**Prelp, Prolargin in Mus musculus**

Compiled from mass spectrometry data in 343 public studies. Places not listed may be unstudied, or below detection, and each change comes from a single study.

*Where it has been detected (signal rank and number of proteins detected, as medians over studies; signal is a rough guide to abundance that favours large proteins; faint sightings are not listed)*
- aortic root: no. 18 of 2400 (1 study)
- small mesenteric artery: no. 14 of 1100 (1 study)
- tendon: no. 22 of 2300 (3 studies, 5 to 24)
- superior mesenteric artery: no. 23 of 2400 (1 study)
- muscle-tendon junction: no. 30 of 3400 (1 study)
- back skin dermis: no. 23 of 1900 (1 study)
- ear dermis: no. 29 of 2000 (1 study)
- subcutaneous white adipose tissue: no. 65 of 6100 (3 studies, 50 to 120)
- thoracic aorta: no. 62 of 4400 (2 studies, 30 to 95)
- subcutaneous adipose tissue: no. 75 of 6200 (2 studies, 52 to 98)
- cecal submucosal edema: no. 46 of 2100 (1 study)
- carotid artery: no. 20 of 300 (1 study)
- aorta: no. 63 of 2800 (6 studies, 47 to 140)
- aortic arch: no. 52 of 1700 (3 studies, 26 to 120)
- gonadal adipose tissue: no. 120 of 6400 (1 study)
- visceral adipose tissue: no. 130 of 6300 (2 studies, 76 to 180)
- middle cerebral artery: no. 54 of 1100 (1 study)
- sciatic nerve: no. 160 of 5500 (6 studies, 74 to 960)
- flexor digitorum brevis muscle: no. 91 of 1700 (1 study)
- cornea: no. 72 of 1000 (2 studies, 62 to 81)
- paw skin: no. 210 of 6900 (2 studies, 190 to 230)
- cornea (Mus musculus with Homo sapiens): no. 75 of 830 (1 study)
- dorsal root ganglion: no. 280 of 7900 (3 studies, 210 to 550)
- epididymal white adipose tissue: no. 250 of 4800 (5 studies, 99 to 350)
- adipose tissue: no. 340 of 6500 (1 study)
- extensor digitorum longus muscle: no. 250 of 3400 (2 studies, 240 to 260)
- stomach: no. 380 of 7700 (3 studies, 340 to 1600)
- soleus muscle: no. 240 of 2700 (9 studies, middle half 200 to 260)
- circle of Willis: no. 300 of 4000 (1 study)
- cecum: no. 320 of 4200 (1 study)
- skeletal muscle: no. 290 of 3200 (17 studies, middle half 220 to 430)
- mammary xenograft tumor (Homo sapiens with Mus musculus): no. 480 of 8100 (1 study)
- seminal vesicle: no. 130 of 560 (1 study)
- large intestine: no. 480 of 7300 (1 study)
- quadriceps muscle: no. 320 of 3100 (3 studies, 280 to 360)
- kidney (Mus musculus with Mouse kidney parvovirus): no. 270 of 2100 (1 study)
- right atrium: no. 440 of 5500 (2 studies, 220 to 670)
- lung: no. 440 of 5400 (20 studies, middle half 280 to 1000)
- gastrocnemius muscle: no. 320 of 2700 (7 studies, 200 to 390)
- lung fibroblasts: no. 520 of 7100 (1 study)
- jejunum: no. 450 of 5400 (3 studies, 350 to 1200)
- forepaw: no. 380 of 3500 (1 study)
- gonadal white adipocytes: no. 570 of 7600 (1 study)
- brown adipose tissue: no. 410 of 3800 (12 studies, middle half 360 to 550)
- triceps brachii muscle: no. 300 of 2000 (1 study)
- skin: no. 380 of 2600 (4 studies, 41 to 1400)
- left atrium: no. 550 of 5300 (2 studies, 230 to 880)
- muscle: no. 450 of 3500 (3 studies, 360 to 530)
- pancreas: no. 660 of 7400 (2 studies, 380 to 940)
- distal colon: no. 600 of 6000 (1 study)
- tibialis anterior muscle: no. 370 of 1900 (4 studies, 240 to 930)
- ovary: no. 710 of 6900 (2 studies, 540 to 880)
- colon (Mus musculus with Citrobacter rodentium): no. 630 of 4700 (1 study)
- proximal colon: no. 730 of 5900 (1 study)
- colon: no. 550 of 3300 (12 studies, middle half 420 to 570)
- intestine: no. 930 of 7600 (3 studies, 700 to 2100)
- cerebral microvessels: no. 530 of 2300 (1 study)
- diaphragm: no. 870 of 6100 (1 study)
- prostate: no. 630 of 3100 (2 studies, 580 to 680)
- lung tumor: no. 800 of 5000 (2 studies, 480 to 1100)
- rectus femoris muscle: no. 590 of 2700 (1 study)
- spleen: no. 980 of 7400 (8 studies, middle half 800 to 1000)
- gonadal white adipose tissue: no. 380 of 1000 (1 study)
- small intestine: no. 970 of 6000 (2 studies, 930 to 1000)
- spinal cord: no. 760 of 3500 (3 studies, 500 to 1700)
- ileum: no. 820 of 3800 (2 studies, 780 to 860)
- intestinal smooth muscle: no. 430 of 960 (1 study)
- testis: no. 1100 of 5900 (7 studies, 70 to 3800)
- synovial fluid: no. 630 of 2000 (1 study)
- skeletal muscle fibers: no. 550 of 1500 (3 studies, 260 to 1000)
- sublingual gland: no. 920 of 3900 (1 study)
- submandibular gland: no. 990 of 3900 (1 study)
- cochlea: no. 580 of 1300 (1 study)
- tenocytes: no. 1400 of 6200 (1 study)
- thymus: no. 1600 of 7900 (2 studies, 950 to 2200)
- right ventricle: no. 1200 of 4800 (4 studies, 860 to 1700)
- heart: no. 1100 of 3700 (30 studies, middle half 800 to 1400)
- kidney: no. 1300 of 5100 (19 studies, middle half 1100 to 1600)
- reprogrammed hepatocytes: no. 1200 of 3800 (1 study)
- cardiomyocytes: no. 1500 of 5500 (1 study)
- intestinal crypt (Paneth cell-enriched): no. 620 of 1000 (1 study)
- cerebrospinal fluid: no. 880 of 1900 (3 studies, 570 to 1200)
- left ventricle: no. 1400 of 4800 (5 studies, 1200 to 2000)
- back skin: no. 1200 of 3600 (1 study)
- heart left ventricle: no. 1200 of 3200 (6 studies, 870 to 2000)
- liver: no. 1500 of 5000 (78 studies, middle half 1200 to 2100)
- heart infarct border zone: no. 1200 of 2900 (1 study)
- peripheral nerve: no. 1300 of 2900 (1 study)
- lacrimal gland: no. 920 of 1500 (1 study)
- glomerulus: no. 1800 of 5000 (4 studies, 1300 to 2100)
- fetal liver HSPCs: no. 1700 of 3800 (1 study)
- calvaria: no. 1900 of 4600 (1 study)
- kidney cortex: no. 1200 of 1800 (1 study)
- neuroblastoma tumor: no. 2800 of 8200 (2 studies, 2400 to 3200)
- forearm bone: no. 2500 of 6400 (1 study)
- bone marrow: no. 2900 of 7600 (2 studies, 2200 to 3600)
- glomeruli: no. 3300 of 9700 (1 study)
- intestinal crypts: no. 2100 of 3800 (2 studies, 1400 to 2800)
- kidney glomerulus: no. 3300 of 8800 (1 study)
- lymph node fibroblastic reticular cells: no. 1800 of 2800 (1 study)
- cerebellum: no. 2900 of 6300 (4 studies, 1200 to 4000)
- NCU10K cells: no. 2400 of 3600 (1 study)
- nucleus pulposus: no. 2600 of 4300 (1 study)
- hippocampus: no. 3300 of 6600 (7 studies, 750 to 5700)
- pericytes: no. 3000 of 5000 (1 study)
- brain: no. 3500 of 6900 (9 studies, middle half 3000 to 4900)
- cortex: no. 3600 of 6700 (1 study)
- embryonic fibroblasts: no. 3500 of 6200 (2 studies, 2300 to 4600)
- colon epithelium (Mus musculus with Citrobacter rodentium): no. 3600 of 6300 (1 study)
- kidney tubules: no. 3700 of 6100 (2 studies, 3400 to 4000)
- hypothalamus: no. 4500 of 6700 (2 studies, 4000 to 5000)
- hippocampal graft (Homo sapiens with Mus musculus): no. 5000 of 7600 (1 study)
- fibroblasts: no. 5200 of 7900 (1 study)
- colon epithelial cells: no. 5300 of 7700 (1 study)

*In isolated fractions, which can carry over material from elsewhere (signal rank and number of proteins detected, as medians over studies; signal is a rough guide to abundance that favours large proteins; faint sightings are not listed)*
- tail tendon, soluble fraction: no. 8 of 2600 (1 study)
- tail tendon, high salt/SDS extract: no. 18 of 1100 (1 study)
- lung, nuclear extract: no. 92 of 7400 (1 study)
- dermal fibroblasts, extracellular matrix: no. 23 of 110 (1 study)
- astrocytes, culture medium: no. 160 of 3400 (1 study)
- skeletal muscle, insoluble fraction: no. 120 of 1800 (1 study)
- reprogrammed hepatocytes, culture medium: no. 130 of 1700 (1 study)
- prostate dorsolateral lobe, extracellular matrix: no. 120 of 1200 (1 study)
- triceps brachii muscle, soluble fraction: no. 97 of 720 (1 study)
- kidney, nuclear extract: no. 340 of 7200 (1 study)
- gastrocnemius muscle, soluble fraction: no. 260 of 4300 (1 study)
- lung, insoluble fraction: no. 210 of 2000 (1 study)
- liver, extracellular matrix: no. 250 of 2800 (1 study)
- sciatic nerve, myelin: no. 190 of 1000 (1 study)
- skeletal muscle, soluble fraction: no. 370 of 3100 (1 study)
- lung, soluble fraction: no. 350 of 1900 (1 study)
- Melan-a cells, culture medium: no. 240 of 850 (1 study)
- blood plasma, extracellular vesicles: no. 350 of 1500 (1 study)
- liver, mitochondria: no. 470 of 2700 (1 study)
- blood serum, depleted of abundant proteins: no. 370 of 1700 (2 studies, 210 to 530)
- pancreas, extracellular matrix-enriched fraction: no. 320 of 1200 (1 study)
- urinary bladder, integral membranes: no. 460 of 1800 (1 study)
- brown adipose tissue, mitochondria: no. 700 of 4300 (1 study)
- liver, nuclear extract: no. 920 of 6500 (1 study)
- heart, membranes: no. 800 of 4900 (1 study)
- gonadal white adipocytes, culture medium: no. 1900 of 6900 (1 study)

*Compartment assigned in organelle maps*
- nucleus (UniProt gives secreted and extracellular space): liver

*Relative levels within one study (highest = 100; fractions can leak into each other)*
- right atrium 100, left atrium 72, right ventricle 23, left ventricle 15
- tendon 100, muscle-tendon junction 20, skeletal muscle 3
- cerebral cortex 100, hippocampus 81, cerebellum 42
- kidney 100, liver 74, brain 30
- subcutaneous white adipose tissue 100, gonadal adipose tissue 59, skeletal muscle 39, lung 25, down to brain 1
- sciatic nerve 100, paw skin 33, dorsal root ganglion 27, dorsal spinal cord 2
- septum 100, cerebellum 81, olfactory bulb 58, hippocampus 48, down to striatum 11

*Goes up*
- secreted proteins in concentrated culture supernatant of mouse 9091 pancreatic cancer cells | trametinib plus nintedanib (3 days) vs untreated | 13-fold (n=3)
- secreted proteins in concentrated culture supernatant of mouse 9091 pancreatic cancer cells | trametinib plus nintedanib (7 days) vs untreated | 22-fold (n=3)
- brain of C57BL/6J mice | 4 weeks vs 1 week of age | 2.4-fold (n=9)
- C2C12 mouse myotubes | T-cadherin siRNA vs control siRNA | 2.5-fold (n=4)
- heart tissue of mice | heterozygous Chchd10 mutant knock-in vs wild type | 1.9-fold (n=4)
- hearts of mice | AAV wild-type Rbm20 vs PBS, in wild-type mice | 2.8-fold (n=4)
- hearts of mice | Rbm20-R636Q homozygous (DCM) vs wild type, both given PBS | 1.7-fold (n=4)
- left ventricular cardiac tissue of six-month-old mice | desmin knock-out vs wild type | 4.4-fold (n=5)
- NP-40 soluble fraction of left ventricles of 14-17 week old mice | Rbm20 R636Q knock-in vs wild type | 2.3-fold (n=6)
- kidney of adult mice | unilateral ureteral obstruction vs sham operation | 43-fold (n=5)
- kidney of C57BL/6J mice | 4 weeks vs 1 week of age | 8.5-fold (n=10)
- kidney of mice with hepatocyte-specific Uox deletion and control mice | liver-specific Uox knockout vs control | 2.6-fold (n=6)
- liver of C57BL/6J mice | 4 weeks vs 1 week of age | 1.7-fold (n=10)
- livers of adult female mice after 24 h fasting | hepatocyte Tsc1 knockout with RagA GTP vs wild type | 2.3-fold (n=4)
- liver of mice | advanced NASH (fibrotic) vs normal | 5.8-fold (n=8)
- liver of Ldlr-deficient mice | high-fat diet vs regular chow diet, 6 months | 2.7-fold (n=6)
- cytoplasmic fraction of livers from 3-month-old C57BL/6 mice | hepatocyte-specific Atg7 knockout vs control | 4.2-fold
- cytoplasmic fraction of livers from 3-month-old C57BL/6 mice | hepatocyte Atg7 knockout with p62 S351A vs control | 7.6-fold
- liver of adult male mice | fast food-mimicking diet vs low-fat diet, both at 22 °C for 24 weeks | 2.1-fold (n=6)
- lung tissue of mice | bleomycin-induced fibrosis at day 28 vs healthy day 0 | 1.5-fold (n=4)
- sciatic nerve of C57BL/6J mice | 14-week-old vs 4-week-old females | 2.3-fold (n=3)
- laser-microdissected type I fibers of soleus and tibialis anterior muscle from mice | homozygous R349P desmin knock-in vs wild type, type I fibers | 2.7-fold (n=3)
- laser-microdissected type IIa fibers of soleus and tibialis anterior muscle from mice | homozygous R349P desmin knock-in vs wild type, type IIa fibers | 2.9-fold (n=3)
- spleen of C57BL/6J mice | 4 weeks vs 1 week of age | 6-fold (n=10)
- testis of 11-month-old male mice | human aromatase overexpression (AROM+) vs wild type | 14-fold (n=3)

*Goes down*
- conditioned medium of cultured primary mouse cardiac non-myocytes | miR-199a-3p mimic vs control mimic | 3.9-fold (n=8)
- decellularized extracellular matrix of colon from mice | DSS colitis day 10 vs healthy | 1.9-fold (n=5)
- ultrapure mitochondria isolated from hearts of 17-week-old mice | Ssbp1 knockout vs control | 1.4-fold (n=5)
- intestinal epithelial cells isolated from the colon of mice | wild-type Citrobacter rodentium infection vs uninfected | 1.4-fold (n=2)
- matrix vesicles isolated from extracellular matrix of MC3T3-E1 mouse osteoblast cultures | day 21 vs day 7 of osteogenic differentiation | 2.5-fold (n=3)
- cultured NG2-positive pericytes from mouse skin | siRNA knockdown vs negative control siRNA | 1.7-fold (n=3)
- primary hepatocytes isolated from liver of adult male C57BL/6NTac mice and 2D-cultured vs liver of adult male C57BL/6NTac mice | 24 h 2D culture of primary hepatocytes vs whole liver | 38-fold (n=8)
- triceps muscle of mice | exercise training vs sedentary | 1.7-fold (n=5)

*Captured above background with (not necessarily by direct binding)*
- sciatic nerve axoplasm of mice, pulled down with biotinylated RNA | B2 SINE 5' fragment RNA pull-down vs biotin-only pull-down | 3.4-fold (n=3)
- sciatic nerve axoplasm of mice, pulled down with biotinylated RNA | B2 SINE 3' fragment RNA pull-down vs biotin-only pull-down | 3-fold (n=3)

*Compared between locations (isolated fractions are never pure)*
- Mus musculus | brain capillary fraction vs whole brain lysate | 8.5-fold higher (n=4)
- Mus musculus | cerebellum vs frontal cortex | 2.3-fold higher (n=8)
- Mus musculus | dorsal spinal cord vs dorsal root ganglia | 13-fold lower (n=6)
- Mus musculus | villi vs crypts, both pair-fed | 7.1-fold lower (n=7)
- Mus musculus | kidney vs brain | 3.3-fold higher (n=2)
- Mus musculus nuclear extract | kidney vs liver, ZT4 | 3.1-fold higher (n=3)
- Mus musculus nuclear extract | kidney vs liver, ZT7 | 2.5-fold higher (n=3)
- heart tissue of mice | left atrium vs left ventricle | 4.4-fold higher (n=3)
- Mus musculus | liver vs brain | 2.5-fold higher (n=2)
- Mus musculus membranes | lung vs liver | 21-fold higher (n=3)
- Mus musculus nuclear extract | lung vs liver, ZT7 | 13-fold higher (n=3)
- Mus musculus nuclear extract | lung vs liver, ZT10 | 13-fold higher (n=3)
- soleus muscle of mice, dissected into parts | muscle-tendon junction vs central muscle | 6-fold higher (n=4)
- heart tissue of mice | right atrium vs right ventricle | 4.4-fold higher (n=3)
- myosin-heavy-chain-immunolabeled, laser-microdissected skeletal muscle fibers from soleus and tibialis anterior of wild-type mice | type IIx vs type IIb fibers | 1.6-fold lower (n=13)
- Mus musculus | epithelial cell-enriched fraction vs whole jejunum tissue | 7.9-fold lower (n=9)
- soleus muscle of mice, dissected into parts | tendon vs central muscle | 32-fold higher (n=4)
- soleus muscle of mice, dissected into parts | tendon vs muscle-tendon junction | 4.7-fold higher (n=4)

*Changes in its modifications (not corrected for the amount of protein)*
- T39 O-GalNAc glycosylation (Q9JK53): submandibular gland of six-month-old female mice | Galnt3 knockout vs wild type | 2.4-fold higher (n=2)
- T39 O-GalNAc glycosylation (Q9JK53): submandibular gland of six-month-old male mice | Galnt3 knockout vs wild type | 1.6-fold lower (n=2)
- T52 O-GalNAc glycosylation (Q9JK53): submandibular gland of six-month-old female mice | Galnt3 knockout vs wild type | 1.3-fold higher (n=2)